== RNA-binding protein spenito (nito), Drosophila melanogaster ==

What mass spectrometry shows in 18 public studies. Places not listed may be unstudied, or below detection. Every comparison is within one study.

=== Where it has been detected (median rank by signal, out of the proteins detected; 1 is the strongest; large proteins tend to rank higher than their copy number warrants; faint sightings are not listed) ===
• S2R+ cells; rank 950 of 4200 (1 study)
• S2 cells; rank 790 of 1400 (1 study)
• S2 cells (Drosophila melanogaster with Cricket paralysis virus); rank 800 of 1400 (1 study)
• head; rank 1600 of 4600 (4 studies, 460 to 2000)
• testis; rank 2300 of 5700 (1 study)
• prepupa; rank 2500 of 6900 (1 study)
• larva; rank 2300 of 5100 (2 studies, 2000 to 2500)
• whole body; rank 2900 of 4900 (2 studies, 2200 to 3700)

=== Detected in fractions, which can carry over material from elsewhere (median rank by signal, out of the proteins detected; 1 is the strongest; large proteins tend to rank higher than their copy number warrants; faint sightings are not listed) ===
• embryo, nucleus; rank 230 of 3600 (1 study)
• L2-4 cells, final pellet; rank 320 of 3300 (1 study)
• Kc167 cells, nucleus; rank 530 of 3600 (1 study)
• embryo, nuclear matrix; rank 330 of 1300 (1 study)
• S2 cells, lipid droplets; rank 740 of 4100 (1 study)
• L2-4 cells, soluble nuclear extract; rank 1100 of 3800 (1 study)

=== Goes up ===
• P. entomophila infection (16 h) vs uninfected [dissected guts of adult male Drosophila melanogaster]: 1.5× (n=5)
• P. entomophila infection (16 h) vs uninfected [dissected guts of adult female Drosophila melanogaster]: 1.7× (n=5)

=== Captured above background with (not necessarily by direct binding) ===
• Hrp48-GFP pull-down vs GFP alone [anti-GFP pull-downs from ovaries of transgenic Drosophila melanogaster flies]: quantified only in Hrp48 (n=3)
• Vasa-GFP pull-down vs GFP alone [anti-GFP pull-downs from ovaries of transgenic Drosophila melanogaster flies]: quantified only in Vasa (n=3)
• UV crosslinked vs non-crosslinked [oligo-dT polyA+ RNA pull-downs from Drosophila S2 cells]: 4.1× (n=3)